Title: Proteome of whole rainbow trout (Oncorhynchus mykiss) alevins at 4 days post-hatch, solvent control (1 to 293 of 2349)

Rainbow trout embryos were raised from hatch to 4 days post-hatch in water containing only the solvent DMSO, as controls for a test of the synthetic estrogen 17α-ethinylestradiol. At this stage the young fish (alevins) still carry a yolk sac, and whole bodies were lysed and analysed by label-free proteomics.

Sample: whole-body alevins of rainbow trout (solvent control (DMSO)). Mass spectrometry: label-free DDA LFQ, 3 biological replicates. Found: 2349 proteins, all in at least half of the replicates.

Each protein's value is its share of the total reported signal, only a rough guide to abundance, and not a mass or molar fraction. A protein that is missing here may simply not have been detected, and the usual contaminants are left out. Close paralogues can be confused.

XP_021455471.1 (vitellogenin): 59%; XP_021425897.1 (myosin heavy chain, fast skeletal muscle): 4.6%; XP_021454123.1 (vitellogenin-like): 4.2%; XP_021467115.1 (actin, alpha cardiac-like): 2.2%; XP_021449938.1 (vitellogenin-like, partial): 1.2%; XP_021454122.1 (vitellogenin): 1.2%; XP_021455596.1 (vitellogenin-like): 1.2%; XP_021447776.1 (histone H4): 0.7%; XP_021421179.1 (sarcoplasmic/endoplasmic reticulum calcium ATPase 1 isoform X2): 0.67%.
NP_001118151.1 (fast myosin light chain 2): 0.59%; XP_021473429.1 (creatine kinase M-type isoform X1): 0.54%; XP_021435235.1 (titin-like isoform X8): 0.49%; XP_021426142.1 (uncharacterized protein LOC110495128): 0.47%; XP_021426051.1 (myosin-8-like): 0.42%; XP_021426693.1 (tropomyosin alpha-1 chain-like isoform X1): 0.41%; XP_021448892.1 (histone H2B-like, partial): 0.4%; NP_001118215.1 (type II keratin E1): 0.38%; XP_021453209.1 (titin-like isoform X8): 0.36%.
XP_021437018.1 (myosin light chain 1 isoform X1): 0.34%; XP_021427620.1 (glyceraldehyde-3-phosphate dehydrogenase-like): 0.32%; XP_021421228.1 (fructose-bisphosphate aldolase A): 0.3%; XP_021481303.1 (tubulin beta-4B chain-like): 0.28%; XP_021451455.1 (actin, cytoplasmic 1 isoform X2): 0.26%; O57523 (Apolipoprotein A-I-1): 0.26%; XP_021427541.1 (elongation factor 1-alpha, oocyte form): 0.24%; XP_021413555.1 (hemoglobin subunit beta-like isoform X1): 0.23%; XP_021413554.1 (hemoglobin subunit beta-like): 0.21%.
P84234 (Histone H3.2): 0.2%; XP_021413219.1 (collagen alpha-1(I) chain-like): 0.2%; XP_021449109.1 (tubulin alpha chain-like): 0.19%; XP_021413553.1 (hemoglobin embryonic subunit alpha-like): 0.19%; XP_021460013.1 (actin, alpha cardiac muscle 1-like): 0.19%; XP_021460698.1 (myosin heavy chain, fast skeletal muscle-like): 0.19%; XP_021443373.1 (creatine kinase M-type-like): 0.18%; XP_021430395.1 (unconventional myosin-VI-like): 0.18%; XP_021428324.1 (collagen alpha-2(I) chain): 0.18%.
XP_021480950.1 (hemoglobin subunit beta): 0.17%; XP_021478710.1 (coronin-1C-like): 0.17%; XP_021480396.1 (nucleoside diphosphate kinase B-like): 0.17%; XP_021477838.1 (histone H2A.V isoform X2): 0.17%; XP_021464133.1 (myosin light chain 3, skeletal muscle isoform-like): 0.17%; XP_021431840.1 (parvalbumin-2-like): 0.16%; XP_021481429.1 (parvalbumin beta 1): 0.16%; XP_021435327.1 (nebulin-like): 0.16%; hsc71 (Heat shock cognate 70 kDa protein): 0.16%.
XP_021464345.1 (ATP synthase subunit beta, mitochondrial): 0.15%; XP_021459463.1 (elongation factor 2 isoform X1): 0.15%; XP_021474491.1 (alpha-actinin-3): 0.13%; XP_021450474.1 (histone H1, partial): 0.13%; XP_021414125.1 (myosin regulatory light chain 2, skeletal muscle isoform-like): 0.13%; XP_021470730.1 (myosin heavy chain, fast skeletal muscle isoform X1): 0.13%; NP_001118024.1 (transferrin precursor): 0.13%; NP_001117824.1 (type II keratin E2): 0.12%; NP_001118063.1 (heat shock 90kDa protein 1 beta isoform b): 0.12%.
XP_021431794.1 (hemoglobin subunit beta-2-like): 0.12%; XP_021467197.1 (apolipoprotein B-100-like isoform X1): 0.12%; XP_021469784.1 (myosin heavy chain, fast skeletal muscle-like): 0.11%; XP_021471306.1 (collagen alpha-1(II) chain-like isoform X2): 0.11%; XP_021472646.1 (enolase): 0.11%; XP_021428326.1 (tissue factor pathway inhibitor 2-like): 0.11%; XP_021470341.1 (serum albumin 1): 0.11%; XP_021451391.1 (triosephosphate isomerase B-like): 0.1%; XP_021462148.1 (ATP synthase subunit alpha, mitochondrial-like): 0.1%.
XP_021423066.1 (troponin T, fast skeletal muscle isoforms-like isoform X6): 0.1%; NP_001154920.1 (apolipoprotein A-II precursor): 0.1%; XP_021476876.1 (tubulin beta-1 chain): 0.098%; XP_021470206.1 (beta-enolase isoform X2): 0.097%; NP_001117678.1 (collagen a3(I) precursor): 0.096%; XP_021467202.1 (apolipoprotein B-100-like): 0.094%; XP_021475758.1 (myosin-7-like): 0.093%; O57524 (Apolipoprotein A-I-2): 0.089%; XP_021435287.1 (myosin light chain 1, skeletal muscle isoform-like): 0.088%.
XP_021433963.1 (pyruvate kinase PKM-like): 0.087%; XP_021413558.1 (hemoglobin embryonic subunit alpha-like): 0.086%; XP_021411842.1 (nucleoside diphosphate kinase B isoform X1): 0.082%; XP_021431795.1 (hemoglobin subunit alpha-2-like): 0.082%; XP_021457616.1 (peptidyl-prolyl cis-trans isomerase A-like): 0.079%; XP_021435272.1 (titin-like): 0.078%; XP_021479016.1 (glyceraldehyde-3-phosphate dehydrogenase): 0.076%; XP_021457811.1 (betaine--homocysteine S-methyltransferase 1-like): 0.072%; XP_021457757.1 (beta-crystallin B1-like): 0.069%.
XP_021454251.1 (60S ribosomal protein L4-B): 0.069%; NP_001118084.1 (simple type II keratin K8a (S1)): 0.068%; NP_001153963.1 (adenine nucleotide translocator 2): 0.068%; XP_021420920.1 (myosin-binding protein C, fast-type-like): 0.067%; XP_021474478.1 (glycogen phosphorylase, muscle form-like): 0.066%; NP_001117660.1 (embryonic beta-type globin2): 0.064%; XP_021426056.1 (myosin heavy chain, fast skeletal muscle-like): 0.063%; XP_021466268.1 (keratin, type II cytoskeletal 8-like isoform X2): 0.063%; XP_021466858.1 (collagen alpha-1(II) chain-like): 0.063%.
XP_021468602.1 (ubiquitin-40S ribosomal protein S27a): 0.062%; XP_021439298.1 (guanine nucleotide-binding protein subunit beta-2-like 1): 0.062%; XP_021480858.1 (gamma-crystallin M3-like): 0.061%; XP_021423565.1 (40S ribosomal protein SA isoform X1): 0.061%; NP_001158523.1 (40S ribosomal protein S4, X isoform): 0.061%; XP_021475071.1 (40S ribosomal protein S3a): 0.06%; XP_021417537.1 (neuroblast differentiation-associated protein AHNAK-like): 0.059%; XP_021452473.1 (glyceraldehyde-3-phosphate dehydrogenase isoform X2): 0.057%; XP_021469871.1 (40S ribosomal protein S8): 0.057%.
XP_021450253.1 (40S ribosomal protein S2-like): 0.056%; XP_021471678.1 (troponin C, skeletal muscle): 0.055%; Q6UFZ8 (14-3-3 protein beta/alpha-2): 0.055%; XP_021422847.1 (filamin-A-like): 0.055%; XP_021413550.1 (hemoglobin subunit alpha-4-like): 0.055%; XP_021470356.1 (eukaryotic initiation factor 4A-I): 0.054%; XP_021428537.1 (cartilage matrix protein): 0.054%; XP_021454394.1 (isocitrate dehydrogenase): 0.054%; XP_021465211.1 (nucleolin): 0.054%.
XP_021479503.1 (histone H2A-like): 0.053%; XP_021479346.1 (malate dehydrogenase, mitochondrial-like): 0.052%; XP_021481544.1 (thread biopolymer filament subunit alpha-like): 0.05%; XP_021480986.1 (myosin-9-like isoform X1): 0.05%; XP_021428951.1 (GTPase IMAP family member 7-like isoform X2): 0.05%; XP_021443430.1 (40S ribosomal protein S3-like): 0.049%; XP_021434622.1 (annexin A2): 0.049%; XP_021434378.1 (collagen alpha-3(VI) chain isoform X6): 0.049%; XP_021446601.1 (78 kDa glucose-regulated protein): 0.048%.
XP_021416943.1 (beta-crystallin B1-like): 0.048%; XP_021421615.1 (heterogeneous nuclear ribonucleoprotein A1-like isoform X5): 0.048%; XP_021470329.1 (serum albumin 1): 0.047%; XP_021424576.1 (60S acidic ribosomal protein P0-like): 0.047%; XP_021417252.1 (complement C3): 0.046%; XP_021464728.1 (adenosylhomocysteinase): 0.046%; XP_021464892.1 (myosin-binding protein H-like): 0.045%; XP_021435512.1 (tubulin alpha chain isoform X4): 0.045%; NP_001117649.1 (collagen 1a1 precursor): 0.044%.
NP_001117869.1 (alpha-1-antiproteinase-like protein precursor): 0.044%; XP_021412850.1 (protein disulfide-isomerase-like): 0.042%; XP_021461865.1 (transitional endoplasmic reticulum ATPase-like): 0.042%; XP_021461924.1 (60S ribosomal protein L6-like): 0.041%; NP_001181938.1 (94 kD glucose-regulated protein precursor): 0.041%; XP_021454538.1 (troponin I, fast skeletal muscle-like): 0.04%; XP_021438924.1 (elongation factor 1-gamma): 0.04%; XP_021431029.1 (parvalbumin-2 isoform X1): 0.039%; XP_021460411.1 (histidine-rich glycoprotein-like): 0.039%.
XP_021445753.1 (thread biopolymer filament subunit gamma-like): 0.039%; XP_021446089.1 (60S ribosomal protein L7a): 0.039%; XP_021458139.1 (adenylate kinase isoenzyme 1-like): 0.038%; XP_021435338.1 (gamma-crystallin M3-like): 0.038%; XP_021435361.1 (60 kDa heat shock protein, mitochondrial-like): 0.038%; XP_021445838.1 (M-protein, striated muscle-like): 0.038%; XP_021480106.1 (uncharacterized protein LOC110537948): 0.038%; XP_021427540.1 (elongation factor 1-alpha): 0.037%; XP_021418534.1 (dnaJ homolog subfamily C member 13-like isoform X7): 0.037%.
XP_021426058.1 (myosin heavy chain, fast skeletal muscle-like): 0.037%; XP_021423638.1 (myomesin-2-like): 0.036%; XP_021437885.1 (creatine kinase M-type-like): 0.036%; XP_021451025.1 (vitellogenin-like, partial): 0.036%; NP_001117994.1 (annexin A1a): 0.036%; XP_021423608.1 (ATP-dependent RNA helicase DDX39A): 0.036%; XP_021417887.1 (60S ribosomal protein L7 isoform X1): 0.036%; XP_021474241.1 (calmodulin): 0.036%; XP_021471736.1 (myosin-7-like isoform X3): 0.035%.
XP_021466096.1 (60S ribosomal protein L10a): 0.035%; XP_021451995.1 (myosin heavy chain, fast skeletal muscle-like, partial): 0.034%; XP_021457471.1 (spectrin alpha chain, non-erythrocytic 1 isoform X5): 0.034%; XP_021447852.1 (40S ribosomal protein S5): 0.034%; XP_021416944.1 (beta-crystallin A1-2-like): 0.034%; NP_001117705.1 (T-complex protein 1 subunit theta): 0.034%; XP_021453757.1 (desmin-like): 0.034%; XP_021463268.1 (40S ribosomal protein S13-like): 0.034%; XP_021478612.1 (60S ribosomal protein L17): 0.034%.
XP_021456592.1 (heat shock protein HSP 90-alpha 1): 0.034%; XP_021446868.1 (cofilin-2-like): 0.033%; XP_021420810.1 (peptidyl-prolyl cis-trans isomerase B): 0.033%; XP_021412948.1 (T-complex protein 1 subunit delta): 0.033%; NP_001117826.1 (type I keratin S8): 0.033%; XP_021467584.1 (fatty acid-binding protein, brain-like): 0.033%; XP_021479315.1 (phosphoglycerate kinase-like): 0.033%; XP_021432436.1 (T-complex protein 1 subunit beta): 0.033%; XP_021424256.1 (keratin, type I cytoskeletal 18-like): 0.033%.
XP_021420148.1 (collagen alpha-1(II) chain-like): 0.032%; XP_021454013.1 (ictacalcin-like): 0.032%; XP_021481178.1 (60S ribosomal protein L3): 0.031%; XP_021438694.1 (collagen alpha-1(XII) chain-like): 0.031%; XP_021433220.1 (L-lactate dehydrogenase B chain-like): 0.031%; XP_021478155.1 (40S ribosomal protein S9): 0.031%; XP_021422843.1 (transketolase-like): 0.031%; XP_021413769.1 (probable ATP-dependent RNA helicase DDX47): 0.031%; XP_021480163.1 (40S ribosomal protein S19): 0.031%.
XP_021468052.1 (40S ribosomal protein S7): 0.03%; NP_001153962.1 (brain creatine kinase b): 0.03%; XP_021427705.1 (40S ribosomal protein S18 isoform X2): 0.03%; XP_021454545.1 (troponin T, fast skeletal muscle isoforms-like): 0.029%; XP_021480953.1 (hemoglobin subunit beta-1-like isoform X2): 0.029%; fabp3 (Fatty acid-binding protein, heart): 0.029%; XP_021445770.1 (myosin heavy chain, fast skeletal muscle-like): 0.029%; NP_001117679.1 (collagen alpha-2(I) chain precursor): 0.029%; XP_021472703.1 (60S ribosomal protein L10 isoform X3): 0.028%.
XP_021453640.1 (60S ribosomal protein L8): 0.028%; XP_021456367.1 (T-complex protein 1 subunit alpha): 0.028%; XP_021422729.1 (troponin C, skeletal muscle-like): 0.027%; krt18 (Keratin, type I cytoskeletal 18): 0.027%; XP_021480069.1 (apolipoprotein Eb-like): 0.027%; XP_021463247.1 (60S acidic ribosomal protein P2-like): 0.027%; XP_021473729.1 (clathrin heavy chain 1-like): 0.027%; XP_021474579.1 (40S ribosomal protein S14): 0.026%; XP_021479532.1 (creatine kinase M-type-like): 0.026%.
XP_021480047.1 (apolipoprotein A-IV-like): 0.026%; XP_021436640.1 (myomesin-2-like): 0.026%; XP_021476126.1 (T-complex protein 1 subunit epsilon): 0.026%; XP_021439268.1 (heterogeneous nuclear ribonucleoprotein A0-like): 0.026%; XP_021429142.1 (high mobility group protein B2-like): 0.025%; XP_021414583.1 (sarcalumenin-like): 0.025%; XP_021439363.1 (fructose-bisphosphate aldolase B-like): 0.025%; XP_021437086.1 (collagen alpha-1(I) chain-like): 0.025%; XP_021441846.1 (60S ribosomal protein L13): 0.025%.
XP_021478063.1 (60S ribosomal protein L18): 0.025%; XP_021453636.1 (60S ribosomal protein L24-like): 0.025%; XP_021443590.1 (T-complex protein 1 subunit zeta): 0.025%; XP_021448985.1 (T-complex protein 1 subunit gamma-like isoform X1): 0.025%; XP_021412504.1 (peroxiredoxin-1-like): 0.025%; XP_021481742.1 (fructose-bisphosphate aldolase A-like): 0.024%; XP_021418225.1 (plectin-like isoform X4): 0.024%; XP_021480954.1 (hemoglobin subunit alpha-4-like): 0.024%; XP_021480867.1 (60S ribosomal protein L23): 0.024%.
XP_021457755.1 (beta-crystallin A4): 0.024%; XP_021481187.1 (60S ribosomal protein L27): 0.024%; XP_021415282.1 (type-4 ice-structuring protein LS-12-like): 0.024%; XP_021426673.1 (sodium/potassium-transporting ATPase subunit alpha-1): 0.024%; XP_021457427.1 (60S ribosomal protein L12 isoform X2): 0.023%; XP_021446506.1 (phosphoglycerate mutase 2-like): 0.023%; XP_021452681.1 (beta-crystallin A2-like): 0.023%; XP_021420412.1 (glutamate dehydrogenase, mitochondrial): 0.023%; rps6 (Small ribosomal subunit protein eS6): 0.023%.
XP_021428484.1 (60S ribosomal protein L30): 0.023%; XP_021476175.1 (collagen alpha-1(XI) chain): 0.023%; NP_001118206.1 (simple type II keratin K8b (S2)): 0.023%; XP_021454537.1 (troponin I, fast skeletal muscle-like): 0.023%; XP_021474736.1 (ADP/ATP translocase 2): 0.023%; NP_001268327.1 (ERp57 precursor): 0.022%; XP_021458683.1 (cathepsin L1-like isoform X2): 0.022%; XP_021470763.1 (myosin heavy chain, fast skeletal muscle-like): 0.022%; XP_021472735.1 (T-complex protein 1 subunit eta): 0.022%.
XP_021479779.1 (dihydropyrimidinase-related protein 3-like isoform X2): 0.022%; XP_021469604.1 (elongation factor 2-like): 0.022%; leg1 (Protein LEG1 homolog): 0.022%; XP_021423468.1 (40S ribosomal protein S15a): 0.022%; XP_021460110.1 (60S ribosomal protein L5-like): 0.021%; XP_021477514.1 (serum albumin 2-like): 0.021%; NP_001117836.1 (40S ribosomal protein S20): 0.021%; XP_021461364.1 (L-lactate dehydrogenase A chain-like): 0.021%; XP_021426213.1 (60S ribosomal protein L15 isoform X1): 0.021%.
XP_021472980.1 (60S ribosomal protein L23a): 0.021%; XP_021471288.1 (nascent polypeptide-associated complex subunit alpha isoform X2): 0.021%; XP_021442596.1 (40S ribosomal protein S25 isoform X1): 0.02%; XP_021480596.1 (40S ribosomal protein S11): 0.02%; XP_021450858.1 (60S ribosomal protein L18a): 0.02%; XP_021413547.1 (hemoglobin subunit alpha-like): 0.02%; NP_001153999.1 (60S ribosomal protein L9): 0.02%; XP_021467048.1 (40S ribosomal protein S12): 0.02%; XP_021446645.1 (fatty acid-binding protein, liver): 0.02%.
XP_021439644.1 (GTP-binding nuclear protein Ran): 0.019%; XP_021413914.1 (probable ATP-dependent RNA helicase DDX5 isoform X1): 0.019%; XP_021415714.1 (60S acidic ribosomal protein P1-like): 0.019%; XP_021420220.1 (myosin heavy chain, fast skeletal muscle-like): 0.019%; XP_021449989.1 (GTPase IMAP family member 7-like): 0.019%; XP_021458892.1 (60S ribosomal protein L28-like): 0.019%; XP_021417879.1 (eukaryotic translation initiation factor 5A-1 isoform X2): 0.018%; XP_021417728.1 (60S ribosomal protein L11-like): 0.018%; XP_021427686.1 (collagen alpha-1(V) chain-like isoform X8): 0.018%.
XP_021461348.1 (protein SET): 0.018%; XP_021470176.1 (ubiquitin-like modifier-activating enzyme 1): 0.018%; XP_021481481.1 (elongation factor 1-beta-like): 0.018%; XP_021433440.1 (calsequestrin-1-like isoform X2): 0.018%; XP_021432773.1 (40S ribosomal protein S16): 0.018%; XP_021436174.1 (filamin-C-like): 0.018%; XP_021446355.1 (betaine--homocysteine S-methyltransferase 1): 0.018%; XP_021474954.1 (fibrinogen gamma chain-like): 0.018%; NP_001117811.1 (elongation factor EF1 alpha): 0.018%.
XP_021412977.1 (malate dehydrogenase, cytoplasmic-like isoform X2): 0.017%; NP_001117971.1 (cystatin B): 0.017%; XP_021434548.1 (gamma-crystallin M3-like): 0.017%; XP_021469737.1 (calreticulin-like): 0.017%; XP_021443334.1 (heterogeneous nuclear ribonucleoprotein L isoform X2): 0.017%; XP_021453104.1 (gamma-crystallin M3-like): 0.017%; XP_021467201.1 (apolipoprotein B-100-like): 0.017%; XP_021469464.1 (voltage-dependent anion-selective channel protein 2-like): 0.017%; XP_021418949.1 (beta-crystallin A1-like): 0.017%.
XP_021421527.1 (myosin light polypeptide 6-like isoform X4): 0.017%; XP_021471098.1 (60S ribosomal protein L34): 0.017%; XP_021444016.1 (26S proteasome non-ATPase regulatory subunit 2): 0.017%; XP_021463362.1 (glucose-6-phosphate isomerase-like): 0.017%; XP_021455201.1 (gelsolin-like): 0.016%; XP_021417654.1 (adenylyl cyclase-associated protein 1-like): 0.016%; XP_021428079.1 (60S ribosomal protein L14-like): 0.016%; XP_021463199.1 (mucin-5AC-like): 0.016%; XP_021432945.1 (rab GDP dissociation inhibitor beta-like): 0.016%.
XP_021423055.1 (troponin I, fast skeletal muscle-like): 0.016%; XP_021454409.1 (60S ribosomal protein L27a isoform X2): 0.016%; XP_021428202.1 (collagen alpha-2(IX) chain-like): 0.016%; XP_021437856.1 (alpha-actinin-4-like): 0.016%; XP_021430376.1 (14-3-3 protein zeta-like): 0.016%.

Vitellogenin and related yolk proteins dominate the list, which is expected because alevins still live off a maternally supplied yolk sac. Below them come skeletal muscle proteins such as fast myosin heavy chain, alpha actin, SERCA1, creatine kinase M-type and parvalbumins, reflecting the body musculature. Hemoglobins and collagens are also present, contributed by blood and connective tissue. Values are each protein's share of the total protein signal, not absolute amounts.